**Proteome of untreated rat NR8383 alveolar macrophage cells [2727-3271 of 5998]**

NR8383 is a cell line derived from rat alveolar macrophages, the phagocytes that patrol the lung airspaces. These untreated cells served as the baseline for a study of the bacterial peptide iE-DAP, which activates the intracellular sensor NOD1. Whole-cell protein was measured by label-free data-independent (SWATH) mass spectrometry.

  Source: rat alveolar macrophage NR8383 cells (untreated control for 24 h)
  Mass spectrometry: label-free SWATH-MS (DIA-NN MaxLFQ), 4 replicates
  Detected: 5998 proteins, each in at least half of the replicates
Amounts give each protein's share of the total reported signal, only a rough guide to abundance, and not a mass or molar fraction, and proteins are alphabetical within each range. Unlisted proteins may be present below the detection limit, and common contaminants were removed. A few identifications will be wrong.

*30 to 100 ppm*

| gene | accession |
| --- | --- |
| AABR07053065.1 | A0A8I5ZLE0 |
| Aatf | Q9QYW0 |
| Abca1 | A0A8I5ZLK5 |
| Abca3 | A0A0G2K1Q8 |
| Abcb7 | Q704E8 |
| Abcd3 | P16970 |
| Abcg3l3 | A0A8I6ACK9 |
| Abhd4 | A0A8I6ADA8 |
| Acacb | E9PSQ0 |
| Acsf3 | D3ZUX7 |
| Agap3 | A0A8I5Y9H3 |
| Agpat1 | F7EQT9 |
| Agpat3 | G3V648 |
| Agpat4 | Q924S1 |
| Agps | Q9EQR2 |
| Agt | P01015 |
| Ahctf1 | A0A0G2K160 |
| Alg9 | D3ZCW5 |
| Ampd3 | O09178 |
| Ankrd17 | A0A8I6AAR9 |
| Ap1ar | F1M9P0 |
| Aplp2 | P15943 |
| Apoo | M0R7V3 |
| Aptx | Q8K4H4 |
| Aqr | A6HP79 |
| Arfgef2 | Q7TSU1 |
| Arg1 | P07824 |
| Arl2 | O08697 |
| Armc6 | B2RYL4 |
| Ascc1 | G3V619 |
| Ascc3 | F1LPQ2 |
| Ash2l | D3ZTV7 |
| Asrgl1 | Q8VI04 |
| Ate1 | A0A8I6AL43 |
| Atg4b | A0A0G2QC33 |
| Atg5 | Q3MQ06 |
| Atox1 | Q9WUC4 |
| Avl9 | A0A8I5ZNY0 |
| Bag1 | B0K019 |
| Bak1 | F7EQF3 |
| Baz1a | F1M4U9 |
| Baz1b | A0A8I6ALC2 |
| Bccip | D3ZB65 |
| Bloc1s3 | D4A3V6 |
| Bnip1 | Q8VHI8 |
| Bop1 | Q562C2 |
| Borcs5 | B1H257 |
| Borcs6 | Q66H43 |
| Bri3bp | A0A8I6AHD0 |
| Brix1 | Q4QQT6 |
| Bsdc1 | A0A8I6AS17 |
| Bsn | O88778 |
| C2cd2l | F7EUW3 |
| Calu | O35783 |
| Camk2g | P11730 |
| Carnmt1 | Q5BJZ6 |
| Cask | Q62915 |
| Cbl | A0A8I6G3R2 |
| Cbx3 | Q5RJK5 |
| Ccdc115 | B2GV96 |
| Ccdc134 | Q5M862 |
| Ccdc6 | D4AEK9 |
| Ccdc91 | Q6AY97 |
| Ccz1 | A0A140UHX9 |
| Cd2bp2 | B4F786 |
| Cd53 | P24485 |
| Cdc73 | Q4V8C8 |
| Cdk11b | P46892 |
| Cds2 | Q91XU8 |
| Cers5 | D4AA91 |
| Ces2c | O70631 |
| Chm | P37727 |
| Chmp1b2 | G3V6A6 |
| Chmp6 | D3ZDR2 |
| Chrac1 | D3ZAR9 |
| Ciao2a | A6J5H6 |
| Clec5a | D3ZPN6 |
| Cln5 | A0A1W2Q672 |
| Clp1 | Q5PQL4 |
| Clpb | Q9WTT2 |
| Cmas | P69060 |
| Commd8 | B0K015 |
| Coq5 | Q4G064 |
| Coq6 | Q68FU7 |
| Cox5a | P11240 |
| Cox7a2l | A0A8I6AAY1 |
| Cpd | Q9JHW1 |
| Cpeb4 | A0A0G2K3Y6 |
| Cpsf1 | A0A0G2JYV2 |
| Cpt1a | P32198 |
| Cstf2 | A0A8J8XR33 |
| Cstf2t | A0A8I5ZW25 |
| Cth | P18757 |
| Cttnbp2nl | D4A8X8 |
| Cwf19l2 | A0A0G2K305 |
| Cyb5r1 | Q5EB81 |
| Cyp4f5 | P51870 |
| Cyth4 | A0A0G2K0A0 |
| Daam1 | A0A8I6GM04 |
| Dapk3 | O88764 |
| Dbr1 | A6I2E0 |
| Dcaf7 | A6HJZ8 |
| Dcaf8 | Q5U2M6 |
| Dcps | Q8K4F7 |
| Dctn5 | A0A8I6A0T5 |
| Ddx47 | A0A8I5ZKX7 |
| Dennd4b | F1LTT7 |
| Deptor | F1M8Y4 |
| Dglucy | D4A9W3 |
| Dhrs7 | A0A8I5ZN24 |
| Dhrs7b | Q5RJY4 |
| Dhx37 | D4A1R0 |
| Dis3 | F7EPZ4 |
| Dis3l2 | A0A0G2K6W6 |
| Dlg1 | Q62696 |
| Dmxl2 | A0A8I5ZMW1 |
| Dnajb4 | Q5XIP0 |
| Dnajc10 | Q498R3 |
| Dnajc9 | A0A8I5ZVX9 |
| Dock7 | A0A0G2K3H2 |
| Dpf2 | G3V8U3 |
| Dpp8 | D3ZHQ1 |
| Dysf | A0A8I5ZKQ3 |
| Echdc3 | Q3MIE0 |
| Edc3 | F1M7Z1 |
| Ei24 | Q4KM77 |
| Eif2b1 | Q64270 |
| Eif2b4 | Q63186 |
| Eif4e3 | A6IBG8 |
| Eif4h | Q5XI72 |
| Emc10 | Q6AYH6 |
| Emc4 | D4A0W1 |
| Eml3 | D4A4R1 |
| Eml4 | A0A0G2K2Z0 |
| ENSRNOG00000063289 | A0A8I6A2W7 |
| ENSRNOG00000068816 | A0A8I6AF38 |
| Ephx2 | P80299 |
| Erc1 | Q811U3 |
| Ergic1 | F1LU48 |
| Ergic3 | D3ZU83 |
| Exoc6b | A0A0G2JYR1 |
| Exosc1 | M0RDC9 |
| Exosc5 | F1LSX7 |
| Exosc6 | D3ZW38 |
| Exosc7 | G3V6K3 |
| Exosc8 | D4AE98 |
| Exosc9 | Q4QR75 |
| Fadd | Q8R2E7 |
| Fam114a2 | A0A8I6APK7 |
| Fam20b | D3ZUZ4 |
| Fam3c | Q810F4 |
| Fam98a | Q5FWT1 |
| Fbxo4 | D3ZIH4 |
| Fbxo7 | Q68FS3 |
| Fdxr | P56522 |
| Fermt2 | A0A8I5ZZ14 |
| Fes | D4A584 |
| Fibp | A0A8J8Y8E0 |
| Fig4 | A6KTC8 |
| Fndc3b | D4A0W7 |
| Frg1 | D3ZZK8 |
| Frk | Q62662 |
| Fry | A0A0G2K749 |
| Fyco1 | D3Z9D2 |
| Gale | P18645 |
| Galnt7 | Q9R0C5 |
| Gamt | P10868 |
| Gatad2a | G3V8R7 |
| Gatad2b | Q4V8E1 |
| Gdap2 | Q66H63 |
| Get4 | F1LXF5 |
| Gid8 | Q6YDN8 |
| Gigyf2 | A0A8I5ZS67 |
| Gins3 | D3Z9I4 |
| GLTP | B0BNM9 |
| Gng12 | G3V6P8 |
| Gnl2 | Q4KLJ3 |
| Gnpat | Q9ES71 |
| Golph3l | Q66H74 |
| Gosr2 | O35165 |
| Gpr137b | A0A0G2K234 |
| Grsf1 | A0A8I6G4I5 |
| Grwd1 | Q5XI13 |
| Gtf2i | Q5U2Y1 |
| Gtpbp1 | D2XV59 |
| Hccs | D3ZL85 |
| Heatr5a | A0A8I6AF96 |
| Hectd1 | D3ZLS5 |
| Hibch | Q5XIE6 |
| Hmgn5 | B4F777 |
| Hnrnph3 | D4ABK7 |
| Hook3 | A0A8I5ZWS4 |
| Htatsf1 | D4A997 |
| Hyi | F1LZJ4 |
| Idi1 | O35760 |
| Ier3ip1 | P85007 |
| Ifgga2l1 | F7F0H6 |
| Ikbkb | Q9QY78 |
| Ikbkg | Q6TMG5 |
| Impa2 | Q8CIN7 |
| Inpp1 | A0A8I6GJG8 |
| Inpp5b | D4A2N2 |
| Inppl1 | Q9WVR3 |
| Ints11 | Q3MHC2 |
| Ints3 | D3ZUT9 |
| Irak4 | A0A8I6G1H3 |
| Irf2bpl | Q5EIC4 |
| Irgq | A0A8I5ZUT2 |
| Isoc2a | A0A8I6GL72 |
| Itch | A0A0G2K9T1 |
| Iws1 | Q3SWT4 |
| Kcmf1 | B2RZ97 |
| Larp4 | A0A8I5ZLN6 |
| Las1l | A0A096MJM8 |
| Lcp2 | A0A8J8YIH6 |
| Ldhd | A0A0G2K1W9 |
| Lhpp | Q5I0D5 |
| Lilrb4 | A0A0G2JVH3 |
| Lims2 | A0A0G2KAE1 |
| LOC120102230 | A0A8I6ARY9 |
| LOC500959 | A0A0G2JWU1 |
| LOC687679 | B5DEP7 |
| Lpcat1 | Q1HAQ0 |
| Lrch1 | A0A8I6AAA9 |
| Lrch3 | M0R9W9 |
| Lrmda | A0A8I6GL34 |
| Lrrc25 | A0A8I5ZL91 |
| Lrrc57 | Q5FVI3 |
| Lrrfip2 | Q4V7E8 |
| Lsm12 | A0A8I6GM11 |
| Lsm14a | A0A096MJY7 |
| Luc7l3 | D3ZFB2 |
| Mad1l1 | D3ZIV3 |
| Maea | Q5RKJ1 |
| Mafg | Q76MX4 |
| Magea9 | Q4V8H6 |
| Man2a1 | P28494 |
| Manbal | Q5BJY8 |
| Manf | P0C5H9 |
| Map2k2 | P36506 |
| Map3k2 | F1M9D0 |
| Map3k20 | D4AE17 |
| Mapre2 | Q3B8Q0 |
| Marcks | P30009 |
| Marf1 | Q8VIG2 |
| Mcee | A0A8I5YC26 |
| Mdn1 | A0A0G2K9L9 |
| Med15 | G3V684 |
| Mfn1 | Q8R4Z9 |
| Micall2 | D3ZEN0 |
| Mipep | Q01992 |
| Mix23 | D4A305 |
| Mknk1 | Q4G050 |
| Mob2 | D3ZLX3 |
| Mocos | A0A1W2Q693 |
| Mon2 | D3ZKH2 |
| Mre11 | Q9JIM0 |
| Mrm3 | D3ZQG0 |
| Mrpl13 | Q5XFW4 |
| Mrpl18 | A0A8I6AV53 |
| Mrpl22 | P0C2C0 |
| Mrpl28 | D3ZJY1 |
| Mrpl46 | Q5RK00 |
| Mrpl58 | A0A8I6GEF9 |
| Mrps10 | Q7TQ82 |
| Mrps17 | D3ZTR1 |
| Mrps31 | B0BN56 |
| Mrps34 | D4ABM5 |
| Mrps6 | A0A8I5ZVY2 |
| Msra | Q923M1 |
| Mtmr9 | A6K6G4 |
| Mtor | P42346 |
| Mvk | P17256 |
| Myd88 | Q6Y1S1 |
| Naa25 | Q6QI44 |
| Naip5 | A0A8I6GLQ4 |
| Naxd | D4AAT7 |
| Ncbp2 | B1WC40 |
| Ncoa5 | D3ZEI6 |
| Ndufa3 | A0A8I6AGS3 |
| Ndufa8 | A0A0G2JVL6 |
| Ndufb1 | P0DN35 |
| Ndufb6 | D3ZZ21 |
| Ndufb8 | F7F9K9 |
| Ndufc2 | A6I691 |
| Ndufs8 | A0A8I6AL00 |
| Necap1 | P69682 |
| Nelfb | D4ACV0 |
| Nemf | A0A8I6A9M7 |
| Nhsl1 | A0A8I6ASC1 |
| Nip7 | Q9WV50 |
| Nipsnap1 | G3V728 |
| Nisch | Q4G017 |
| Nle1 | F7FIP9 |
| Nmnat3 | F7F588 |
| Nmt2 | A0A8I5ZWZ4 |
| Nrp2 | O35276 |
| Nubp2 | Q68FS1 |
| Nudcd2 | Q5M823 |
| Nudcd3 | A0A8I5Y9V8 |
| Nudt2 | Q6PEC0 |
| Nup107 | P52590 |
| Nup43 | B0BNB5 |
| Nup58 | P70581 |
| Oas1a | Q05961 |
| Otulinl | Q3B7D8 |
| Oxr1 | Q4V8B0 |
| Paf1 | Q4V886 |
| Paip1 | A0A0G2JVP5 |
| Parva | Q9HB97 |
| Pdcd11 | D3ZNI3 |
| Pdcl | Q63737 |
| Pde12 | Q6AXQ5 |
| Pde6d | D3ZRD3 |
| Pdf | F1LVY9 |
| Pdpr | A0A8I5ZQQ3 |
| Pelo | Q5XIP1 |
| Pelp1 | Q56B11 |
| Pes1 | Q3B8N8 |
| Pfdn1 | D3ZX38 |
| Pfkfb4 | P25114 |
| Pgap1 | Q765A7 |
| Pggt1b | P53610 |
| Pgm2l1 | D3Z955 |
| Pi4kb | O08561 |
| Pid1 | A0A8I6A692 |
| Pigs | Q5XI31 |
| Pik3c3 | O88763 |
| Pik3cb | Q9Z1L0 |
| Pik3r1 | Q63787 |
| Pik3r4 | P0C0R5 |
| Pikfyve | D3ZYT8 |
| Pip4p2 | Q4V888 |
| Plekha2 | A0A8I5ZTX1 |
| Plscr1 | P58195 |
| Plxdc1 | D3ZEE4 |
| Pm20d1 | F1M0Q9 |
| Pnpla8 | D3ZRC4 |
| Pold3 | A0A8I6G366 |
| Poldip3 | A0A0G2JXM5 |
| Ppat | P35433 |
| Ppcs | D4A6X7 |
| Ppil3 | Q812D3 |
| Ppip5k2 | A0A8I5XWD7 |
| Ppm1b | P35815 |
| Ppm1f | Q9WVR7 |
| Ppm1h | Q5M821 |
| Ppp1r13l | F1LW07 |
| Ppp1r8 | A6ISV1 |
| Ppp2r5a | D3ZDI7 |
| Ppp3cb | P20651 |
| Prkab1 | P80386 |
| Prmt3 | O70467 |
| Prpf38a | D3ZGL5 |
| Prpf38b | Q6AXY7 |
| Prpsap2 | O08618 |
| Prrc2a | Q6MG48 |
| Prune1 | Q6AYG3 |
| Psip1 | Q812D1 |
| Psme4 | A0A0G2K9R9 |
| Ptpn9 | Q641Z2 |
| Ptprj | A0A8I6GK94 |
| Pum1 | D3Z8L5 |
| Q4G008 | Q4G008 |
| Q5M951 | Q5M951 |
| Rab27a | P23640 |
| Rabep1 | O35550 |
| Rabl6 | D3ZKQ4 |
| Ralgapb | P86410 |
| Ranbp10 | D3Z7Z5 |
| Rap2c | D3ZK56 |
| Rasa4 | D3ZQH9 |
| Rbks | A0A8I6G4T5 |
| Rbm10 | P70501 |
| Rbm19 | D3ZHU8 |
| Rbm28 | D4A5K7 |
| Rbm42 | Q6AXT7 |
| Rbm47 | Q66H68 |
| Rbm5 | B2GV05 |
| Rbm7 | A0A8I6ACC7 |
| Rbpms | A0A8I6G705 |
| Reep3 | A0A8I5ZZG2 |
| Relb | D4A8H1 |
| Rell1 | B0BNL7 |
| Rhbdd1 | Q4V8F3 |
| Rmnd5a | D3ZWU9 |
| Rnasel | G3V915 |
| Rnf123 | D3ZXK7 |
| Rnf14 | A6J3F9 |
| Rnf20 | D3ZYQ9 |
| Rnps1 | Q6AYK1 |
| Rpa1 | Q7TP21 |
| Rpap3 | Q68FQ7 |
| Rps6kb1 | P67999 |
| Rtf1 | A0A8I6AGX2 |
| Samsn1 | A0A0G2K960 |
| Sap30bp | B5DFL5 |
| Scaf4 | Q63627 |
| Scamp2 | A0A8I6GL39 |
| Scimp | F1LYV1 |
| Sdcbp | Q9JI92 |
| Sde2 | Q5BJN8 |
| Serinc1 | Q7TNK0 |
| Serpinb6a | A0A8I6A6H8 |
| Serpinb9 | Q6AYF8 |
| Setd3 | G3V6U9 |
| Setd7 | D4ADE5 |
| Shoc2 | Q6AYI5 |
| Shpk | A6HGI8 |
| Sidt2 | D3ZEH5 |
| Sigmar1 | Q9R0C9 |
| Skap2 | Q920G0 |
| Skic3 | D3ZL50 |
| Slc12a6 | G3V6N7 |
| Slc12a9 | Q66HR0 |
| Slc15a4 | O09014 |
| Slc1a4 | A6JQ21 |
| Slc26a11 | F1M067 |
| Slc27a4 | G3V7V3 |
| Slc28a2 | Q62773 |
| Slc35b4 | D3ZAN4 |
| Slc38a7 | Q6JWR2 |
| Slc4a1ap | A0A8I6A1K0 |
| Slc9a1 | P26431 |
| Slfn13 | Q5U311 |
| Slfn5 | A0A096MK60 |
| Smc2 | D4A5Q2 |
| Smchd1 | D4AAG8 |
| Smg1 | A0A8I6GK52 |
| Smpdl3b | Q4V7D9 |
| Snapin | P60192 |
| Sntb1 | D3ZWC6 |
| Snw1 | A0A8I5ZP60 |
| Snx8 | D3ZUJ9 |
| Sp1 | Q01714 |
| Sp100 | A0A8I6GKN6 |
| Sp110 | Q3KRF1 |
| Specc1 | A0A0G2K5D7 |
| Spi1 | Q6BDS1 |
| Sptlc2 | Q3B7D2 |
| Srd5a3 | Q5RJM1 |
| Srek1 | Q9JKL7 |
| Srsf4 | G3V798 |
| Ssu72 | Q4KLK9 |
| Stam2 | Q5XHY7 |
| Stard3nl | A0A8I6AB58 |
| Steep1 | D4A067 |
| Strn3 | P58405 |
| Stx5 | Q08851 |
| Stx6 | Q63635 |
| Sumf2 | A0A1W2Q645 |
| Surf1 | Q9QXU2 |
| Svil | A0A8I6GFU3 |
| Sympk | A0A0G2K1E5 |
| Syvn1 | F7FG68 |
| Taf5 | D3ZH66 |
| Tanc2 | F1LTE0 |
| Tax1bp1 | Q66HA4 |
| Tbc1d10a | F7EVS3 |
| Tbc1d10b | D3ZSY8 |
| Tbc1d17 | A6JAS9 |
| Tbc1d2 | B5DFA1 |
| Tbc1d22a | A0A8I5ZPV1 |
| Tcaf2c | M0RBL7 |
| Tcof1 | D4A206 |
| Tdrd7 | Q9R1R4 |
| Tex2 | G3V9L1 |
| Tfip11 | Q5U2Y6 |
| Tgfbrap1 | D3ZXT8 |
| Thg1l | Q5M965 |
| Thoc2 | A0A0G2K8V3 |
| Thoc3 | A6KB01 |
| Thumpd3 | A0A8I6A2Z6 |
| Timm23 | O35093 |
| Timm8a | Q9WVA1 |
| Tmed5 | Q6AXN3 |
| Tmem126a | Q5HZA9 |
| Tmem263 | A0A8I6AQR3 |
| Tmtc3 | D3ZUJ8 |
| Tmx4 | G3V912 |
| Tnip2 | A0A8I5ZX56 |
| Tor1aip2 | Q6P752 |
| Tor1b | A6JU10 |
| Tor4a | D3ZG57 |
| Trafd1 | Q99MM4 |
| Trappc13 | Q5M887 |
| Trim3 | O70277 |
| Trim47 | D3ZA22 |
| Trim5 | A0A0G2K6C7 |
| Trim56 | A0A8I6G8D1 |
| Trip10 | P97531 |
| Trip13 | Q5XHZ9 |
| Trmt10c | Q5U2R4 |
| Trps1 | A0A8I5ZWX6 |
| Tsnax | Q9JHB5 |
| Tsr1 | D3ZEM8 |
| Ttc1 | Q66H09 |
| Ttgn1 | P19814 |
| Ttyh2 | D4A4P8 |
| Tubal3 | F1LUM5 |
| Tubgcp3 | A0A0G2JUU7 |
| U2surp | A0A8I5ZXP5 |
| Uap1 | D3ZF39 |
| Ubap2 | A0A0G2JYI7 |
| Ubash3b | F1LV21 |
| Ube2e1 | F1M3L4 |
| Ube2j1 | A0A096MKH4 |
| Ube2r2 | A0A8J8Y4N8 |
| Ubl5 | A0A8I6AUP1 |
| Ubl7 | A0A8I6AJ06 |
| Ublcp1 | Q5FWT7 |
| Ubr5 | Q62671 |
| Ubtf | P25977 |
| Uevld | A0A8I6ALM7 |
| Ufsp2 | Q5XIB4 |
| Unc93b1 | D3ZDJ4 |
| Usf2 | Q63665 |
| Usp25 | A0A8I5ZPF8 |
| Utp6 | F1M805 |
| Utrn | G3V7L1 |
| Vps33b | Q63616 |
| Vps41 | A0A8I5ZWM9 |
| Vps51 | F1M4I4 |
| Vps8 | A0A8I6AEY8 |
| Washc3 | D3ZKX1 |
| Wdfy1 | A0A0G2K3L8 |
| Wdr12 | P61480 |
| Wdr36 | F1MA04 |
| Wdr37 | A0A8I6AE33 |
| Wdr55 | A1L112 |
| Wdr91 | B2RYI0 |
| Wfs1 | E9PT53 |
| Xirp1 | A0A8I5YBK9 |
| Xpo7 | A0A0G2JWA3 |
| Ylpm1 | P0CB49 |
| Yy1 | Q8CHJ4 |
| Zbtb7a | Q9QZ48 |
| Zc3h6 | F1LTU5 |
| Zeb2 | A0A8I6GES1 |
| Zfp326 | A0A096MKE5 |
| Zfpl1 | M0RCA3 |
| Zfr | Q562A2 |
| Znf622 | Q7TM96 |
| Znfx1 | F1LMA9 |
| Zranb2 | O35986 |